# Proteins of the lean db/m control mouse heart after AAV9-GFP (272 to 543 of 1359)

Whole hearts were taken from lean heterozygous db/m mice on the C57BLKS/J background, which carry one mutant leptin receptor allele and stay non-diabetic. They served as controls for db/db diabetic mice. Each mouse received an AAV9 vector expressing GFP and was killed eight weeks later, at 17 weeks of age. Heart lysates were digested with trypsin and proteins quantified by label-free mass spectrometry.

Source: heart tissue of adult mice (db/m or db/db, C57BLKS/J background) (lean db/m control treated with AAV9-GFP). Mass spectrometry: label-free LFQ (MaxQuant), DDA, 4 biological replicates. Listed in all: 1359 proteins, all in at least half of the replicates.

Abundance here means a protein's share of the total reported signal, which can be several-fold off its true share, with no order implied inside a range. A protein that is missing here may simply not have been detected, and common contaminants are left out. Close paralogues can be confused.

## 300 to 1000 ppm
{"symbol": "Acadsb", "accession": "Q9DBL1"}
{"symbol": "Actg1", "accession": "Q9QZ83"}
{"symbol": "Adipoq", "accession": "Q60994"}
{"symbol": "Aldh4a1", "accession": "Q8CHT0"}
{"symbol": "Aldh5a1", "accession": "Q8BWF0"}
{"symbol": "Arf1/Arf2/Arf3", "accession": "P84078"}
{"symbol": "Auh", "accession": "Q9JLZ3"}
{"symbol": "Bcat2", "accession": "O35855"}
{"symbol": "Bdh1", "accession": "Q80XN0"}
{"symbol": "Blvrb", "accession": "Q923D2"}
{"symbol": "C3", "accession": "P01027"}
{"symbol": "Ca1", "accession": "P13634"}
{"symbol": "Calr", "accession": "P14211"}
{"symbol": "Canx", "accession": "P35564"}
{"symbol": "Cat", "accession": "P24270"}
{"symbol": "Cdh13", "accession": "Q9WTR5"}
{"symbol": "Ces1d", "accession": "Q8VCT4"}
{"symbol": "Cfl2", "accession": "P45591"}
{"symbol": "Chchd2", "accession": "Q9D1L0"}
{"symbol": "Chchd3", "accession": "Q9CRB9"}
{"symbol": "Cox7a2", "accession": "P48771"}
{"symbol": "Csrp1", "accession": "P97315"}
{"symbol": "Cyb5b", "accession": "Q9CQX2"}
{"symbol": "Ddt", "accession": "G3UZN1"}
{"symbol": "Dhrs4", "accession": "Q99LB2"}
{"symbol": "Dpysl2", "accession": "O08553"}
{"symbol": "Dstn", "accession": "Q9R0P5"}
{"symbol": "Eci2", "accession": "Q9WUR2"}
{"symbol": "Ecscr", "accession": "Q3TZW0"}
{"symbol": "Eef1d", "accession": "Q91VK2"}
{"symbol": "Ehd2", "accession": "Q8BH64"}
{"symbol": "Ehd4", "accession": "Q9EQP2"}
{"symbol": "Eif2s3x/Eif2s3y", "accession": "Q9Z0N1"}
{"symbol": "Fahd1", "accession": "Q8R0F8"}
{"symbol": "Fam162a", "accession": "Q9D6U8"}
{"symbol": "Fbln5", "accession": "Q9WVH9"}
{"symbol": "Fga", "accession": "E9PV24"}
{"symbol": "Fgb", "accession": "Q8K0E8"}
{"symbol": "Fhl1", "accession": "P97447"}
{"symbol": "Fhl2", "accession": "O70433"}
{"symbol": "Flna", "accession": "B9EKP5"}
{"symbol": "Gc", "accession": "P21614"}
{"symbol": "Gja1", "accession": "P23242"}
{"symbol": "Glud1", "accession": "P26443"}
{"symbol": "Gnai2", "accession": "P08752"}
{"symbol": "Gsta4", "accession": "P24472"}
{"symbol": "Gstk1", "accession": "Q9DCM2"}
{"symbol": "H1-0", "accession": "P10922"}
{"symbol": "H1-4", "accession": "P43274"}
{"symbol": "H4c1", "accession": "P62806"}
{"symbol": "Hibadh", "accession": "Q99L13"}
{"symbol": "Hibch", "accession": "Q8QZS1"}
{"symbol": "Hint2", "accession": "Q9D0S9"}
{"symbol": "Hk1", "accession": "P17710"}
{"symbol": "Hk2", "accession": "O08528"}
{"symbol": "Hnrnpk", "accession": "P61979"}
{"symbol": "Hp", "accession": "Q61646"}
{"symbol": "Hsd17b8", "accession": "P50171"}
{"symbol": "Hsp90aa1", "accession": "P07901"}
{"symbol": "Hsp90b1", "accession": "P08113"}
{"symbol": "Hspa4", "accession": "Q61316"}
{"symbol": "Iars2", "accession": "Q8BIJ6"}
{"symbol": "Igh", "accession": "Q58E56"}
{"symbol": "Iqgap1", "accession": "Q9JKF1"}
{"symbol": "Letm1", "accession": "Q9Z2I0"}
{"symbol": "Lonp1", "accession": "Q8CGK3"}
{"symbol": "Lrpprc", "accession": "Q6PB66"}
{"symbol": "Lum", "accession": "P51885"}
{"symbol": "Maob", "accession": "Q8BW75"}
{"symbol": "Mccc1", "accession": "Q99MR8"}
{"symbol": "Mccc2", "accession": "Q3ULD5"}
{"symbol": "Mif", "accession": "P34884"}
{"symbol": "Mlycd", "accession": "Q99J39"}
{"symbol": "Mpc2", "accession": "Q9D023"}
{"symbol": "Mpi", "accession": "Q924M7"}
{"symbol": "Mtfp1", "accession": "Q9CRB8"}
{"symbol": "Mtnd4", "accession": "P03911"}
{"symbol": "Mug1", "accession": "P28665"}
{"symbol": "Naca", "accession": "P70670"}
{"symbol": "Ndufa5", "accession": "Q9CPP6"}
{"symbol": "Ndufab1", "accession": "Q9CR21"}
{"symbol": "Ndufb11", "accession": "O09111"}
{"symbol": "Ndufb3", "accession": "Q9CQZ6"}
{"symbol": "Ndufb6", "accession": "Q3UIU2"}
{"symbol": "Ndufb9", "accession": "Q9CQJ8"}
{"symbol": "Ndufc2", "accession": "Q9CQ54"}
{"symbol": "Ndufs6", "accession": "P52503"}
{"symbol": "Nebl", "accession": "Q0II04"}
{"symbol": "Ogdhl", "accession": "B2RXT3"}
{"symbol": "Pcca", "accession": "Q91ZA3"}
{"symbol": "Pdhx", "accession": "Q8BKZ9"}
{"symbol": "Pdia3", "accession": "P27773"}
{"symbol": "Pgam1", "accession": "Q9DBJ1"}
{"symbol": "Plg", "accession": "P20918"}
{"symbol": "Plin4", "accession": "O88492"}
{"symbol": "Ppbp", "accession": "Q9EQI5"}
{"symbol": "Ppp2r1a", "accession": "Q76MZ3"}
{"symbol": "Ppp2r5a", "accession": "Q6PD03"}
{"symbol": "Psap", "accession": "Q3TWL8"}
{"symbol": "Psmd4", "accession": "O35226"}
{"symbol": "Psme1", "accession": "P97371"}
{"symbol": "Rack1", "accession": "P68040"}
{"symbol": "Rnf213", "accession": "E9Q555"}
{"symbol": "Rpl12", "accession": "P35979"}
{"symbol": "Scp2", "accession": "P32020"}
{"symbol": "Serpina1d", "accession": "Q00897"}
{"symbol": "Sf3b3", "accession": "Q921M3"}
{"symbol": "Slc25a13", "accession": "Q9QXX4"}
{"symbol": "Smyd1", "accession": "P97443"}
{"symbol": "Sptan1", "accession": "P16546"}
{"symbol": "Tagln2", "accession": "Q9WVA4"}
{"symbol": "Thbs1", "accession": "P35441"}
{"symbol": "Timm13", "accession": "P62075"}
{"symbol": "Tkt", "accession": "P40142"}
{"symbol": "Tln1", "accession": "P26039"}
{"symbol": "Tmsb4x", "accession": "P20065"}
{"symbol": "Tpt1", "accession": "P63028"}
{"symbol": "Tubb5", "accession": "P99024"}
{"symbol": "Ugp2", "accession": "Q91ZJ5"}
{"symbol": "Vcl", "accession": "Q64727"}
{"symbol": "Vcp", "accession": "Q01853"}
{"symbol": "Wdr1", "accession": "O88342"}
{"symbol": "Ywhah", "accession": "P68510"}

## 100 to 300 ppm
{"gene_name": "Acad8", "accession": "Q9D7B6"}
{"gene_name": "Acad9", "accession": "Q8JZN5"}
{"gene_name": "Actn4", "accession": "P57780"}
{"gene_name": "Actr1a", "accession": "P61164"}
{"gene_name": "Acyp2", "accession": "P56375"}
{"gene_name": "Adh5", "accession": "P28474"}
{"gene_name": "Adk", "accession": "P55264"}
{"gene_name": "Adprhl1", "accession": "Q8BGK2"}
{"gene_name": "Adss1", "accession": "P28650"}
{"gene_name": "Afg3l2", "accession": "Q8JZQ2"}
{"gene_name": "Agl", "accession": "F8VPN4"}
{"gene_name": "Ahcy", "accession": "P50247"}
{"gene_name": "Ak3", "accession": "Q9WTP7"}
{"gene_name": "Akr1b10", "accession": "G5E895"}
{"gene_name": "Anxa1", "accession": "P10107"}
{"gene_name": "Apool", "accession": "Q78IK4"}
{"gene_name": "Asph", "accession": "Q8BSY0"}
{"gene_name": "Bckdha", "accession": "P50136"}
{"gene_name": "Bckdhb", "accession": "Q6P3A8"}
{"gene_name": "Bcl2l13", "accession": "P59017"}
{"gene_name": "Bpgm", "accession": "P15327"}
{"gene_name": "Ca3", "accession": "P16015"}
{"gene_name": "Cap1", "accession": "P40124"}
{"gene_name": "Cav1", "accession": "P49817"}
{"gene_name": "Cavin2", "accession": "Q63918"}
{"gene_name": "Cavin4", "accession": "A2AMM0"}
{"gene_name": "Cct6a", "accession": "P80317"}
{"gene_name": "Ces1c", "accession": "P23953"}
{"gene_name": "Ckb", "accession": "Q04447"}
{"gene_name": "Clic4", "accession": "Q9QYB1"}
{"gene_name": "Cltc", "accession": "Q68FD5"}
{"gene_name": "Col6a1", "accession": "Q04857"}
{"gene_name": "Coq3", "accession": "Q8BMS4"}
{"gene_name": "Coq5", "accession": "Q9CXI0"}
{"gene_name": "Cox20", "accession": "Q9D7J4"}
{"gene_name": "Cp", "accession": "Q61147"}
{"gene_name": "Csnk2a1", "accession": "Q60737"}
{"gene_name": "Ctsb", "accession": "P10605"}
{"gene_name": "Cyb5a", "accession": "P56395"}
{"gene_name": "Cyb5r3", "accession": "Q9DCN2"}
{"gene_name": "Dbt", "accession": "P53395"}
{"gene_name": "Dnaja2", "accession": "Q9QYJ0"}
{"gene_name": "Eef1b", "accession": "O70251"}
{"gene_name": "Eef1g", "accession": "Q9D8N0"}
{"gene_name": "Ehd1", "accession": "Q9WVK4"}
{"gene_name": "Eif4a1", "accession": "P60843"}
{"gene_name": "Epb41l3", "accession": "Q9WV92"}
{"gene_name": "Epha3", "accession": "P29319"}
{"gene_name": "Fabp5", "accession": "Q05816"}
{"gene_name": "Fasn", "accession": "P19096"}
{"gene_name": "Fbn1", "accession": "Q61554"}
{"gene_name": "Fkbp3", "accession": "Q62446"}
{"gene_name": "Gdi2", "accession": "Q61598"}
{"gene_name": "Glod4", "accession": "Q9CPV4"}
{"gene_name": "Gnb2", "accession": "P62880"}
{"gene_name": "Gpd1", "accession": "P13707"}
{"gene_name": "Gpx4", "accession": "O70325"}
{"gene_name": "Gsn", "accession": "P13020"}
{"gene_name": "Gyg1", "accession": "Q9R062"}
{"gene_name": "H2bc12/H2bc4/H2bc3/…", "accession": "Q8CGP1"}
{"gene_name": "Hnrnpa3", "accession": "Q8BG05"}
{"gene_name": "Hnrnpd", "accession": "Q60668"}
{"gene_name": "Hnrnpu", "accession": "Q8VEK3"}
{"gene_name": "Hsd17b4", "accession": "P51660"}
{"gene_name": "Hspg2", "accession": "Q05793"}
{"gene_name": "Igkc", "accession": "P01837"}
{"gene_name": "Isoc2a", "accession": "P85094"}
{"gene_name": "Itgb1", "accession": "P09055"}
{"gene_name": "Lamc1", "accession": "P02468"}
{"gene_name": "Lmna", "accession": "P48678"}
{"gene_name": "Lpl", "accession": "P11152"}
{"gene_name": "Me1", "accession": "P06801"}
{"gene_name": "Mfap4", "accession": "Q9D1H9"}
{"gene_name": "Mgst3", "accession": "Q9CPU4"}
{"gene_name": "Micos13", "accession": "Q8R404"}
{"gene_name": "Mmut", "accession": "P16332"}
{"gene_name": "Mrpl12", "accession": "Q9DB15"}
{"gene_name": "Msn", "accession": "P26041"}
{"gene_name": "Msra", "accession": "Q9D6Y7"}
{"gene_name": "Msrb2", "accession": "Q78J03"}
{"gene_name": "Mtnd1", "accession": "P03888"}
{"gene_name": "Mtnd5", "accession": "P03921"}
{"gene_name": "Mtx2", "accession": "O88441"}
{"gene_name": "Mylk3", "accession": "Q3UIZ8"}
{"gene_name": "Nampt", "accession": "Q99KQ4"}
{"gene_name": "Naxe", "accession": "Q8K4Z3"}
{"gene_name": "Nceh1", "accession": "Q8BLF1"}
{"gene_name": "Nid1", "accession": "P10493"}
{"gene_name": "Nit2", "accession": "Q9JHW2"}
{"gene_name": "Nqo1", "accession": "Q64669"}
{"gene_name": "Nutf2", "accession": "P61971"}
{"gene_name": "Oat", "accession": "P29758"}
{"gene_name": "Opa1", "accession": "P58281"}
{"gene_name": "P4hb", "accession": "Q3URP6"}
{"gene_name": "Pcbp1", "accession": "P60335"}
{"gene_name": "Pcmt1", "accession": "P23506"}
{"gene_name": "Pdk2", "accession": "Q9JK42"}
{"gene_name": "Pgm5", "accession": "Q8BZF8"}
{"gene_name": "Postn", "accession": "Q62009"}
{"gene_name": "Ppa1", "accession": "Q9D819"}
{"gene_name": "Ppa2", "accession": "Q91VM9"}
{"gene_name": "Ppp1cb", "accession": "P62141"}
{"gene_name": "Ppp2ca/Ppp2cb", "accession": "P63330"}
{"gene_name": "Psma5", "accession": "Q9Z2U1"}
{"gene_name": "Psmb1", "accession": "O09061"}
{"gene_name": "Ptges3", "accession": "Q9R0Q7"}
{"gene_name": "Ptgr2", "accession": "Q8VDQ1"}
{"gene_name": "Rab11b", "accession": "P46638"}
{"gene_name": "Rab14", "accession": "Q91V41"}
{"gene_name": "Rab1a", "accession": "P62821"}
{"gene_name": "Rab7a", "accession": "P51150"}
{"gene_name": "Ran/Rasl2-9", "accession": "P62827"}
{"gene_name": "Rap1a", "accession": "P62835"}
{"gene_name": "Reep5", "accession": "Q60870"}
{"gene_name": "Rhoa/Rhoc", "accession": "Q9QUI0"}
{"gene_name": "Rmdn1", "accession": "Q9DCV4"}
{"gene_name": "Rplp0", "accession": "P14869"}
{"gene_name": "Rpn2", "accession": "Q9DBG6"}
{"gene_name": "Rps3", "accession": "P62908"}
{"gene_name": "Rps4x", "accession": "P62702"}
{"gene_name": "Rps8", "accession": "P62242"}
{"gene_name": "Rpsa", "accession": "P14206"}
{"gene_name": "Rtn2", "accession": "O70622"}
{"gene_name": "Ryr2", "accession": "E9Q401"}
{"gene_name": "Samm50", "accession": "Q8BGH2"}
{"gene_name": "Serpina1b", "accession": "P22599"}
{"gene_name": "Serpinb6", "accession": "Q60854"}
{"gene_name": "Sh3bgr", "accession": "Q9WUZ7"}
{"gene_name": "Slc25a20", "accession": "Q9Z2Z6"}
{"gene_name": "Slc25a42", "accession": "Q8R0Y8"}
{"gene_name": "Slc4a1", "accession": "P04919"}
{"gene_name": "Spr", "accession": "Q64105"}
{"gene_name": "Sptbn1", "accession": "Q62261"}
{"gene_name": "Stip1", "accession": "Q60864"}
{"gene_name": "Timm9", "accession": "Q9WV98"}
{"gene_name": "Tns2", "accession": "Q8CGB6"}
{"gene_name": "Tomm22", "accession": "Q9CPQ3"}
{"gene_name": "Tpm4", "accession": "Q6IRU2"}
{"gene_name": "Trap1", "accession": "Q9CQN1"}
{"gene_name": "Tsfm", "accession": "Q9CZR8"}
{"gene_name": "Ttn", "accession": "A2ASS6"}
{"gene_name": "Tubb2a", "accession": "Q7TMM9"}
{"gene_name": "Txnrd2", "accession": "Q9JLT4"}
{"gene_name": "Ube2n", "accession": "P61089"}
{"gene_name": "Vapb", "accession": "Q9QY76"}
{"gene_name": "Vwa8", "accession": "Q8CC88"}
{"gene_name": "Ybx1", "accession": "P62960"}
{"gene_name": "Ywhab", "accession": "Q9CQV8"}
{"gene_name": "Ywhaq", "accession": "P68254"}